**prfB (Peptide chain release factor 2), Akkermansia muciniphila**

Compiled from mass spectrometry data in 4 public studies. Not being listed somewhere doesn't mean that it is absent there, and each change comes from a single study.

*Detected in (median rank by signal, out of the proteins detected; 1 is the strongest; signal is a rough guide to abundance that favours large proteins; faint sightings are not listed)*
• cultured cells  #360 of 1400 (3 studies, 290 to 520)

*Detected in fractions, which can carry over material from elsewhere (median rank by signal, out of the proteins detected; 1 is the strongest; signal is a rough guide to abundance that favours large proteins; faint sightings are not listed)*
• cultured cells, EV-free supernatant  #210 of 1000 (1 study)

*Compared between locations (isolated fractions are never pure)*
• extracellular vesicles vs EV-free supernatant [secreted fractions of Akkermansia muciniphila culture medium]: 3.7x lower (n=3)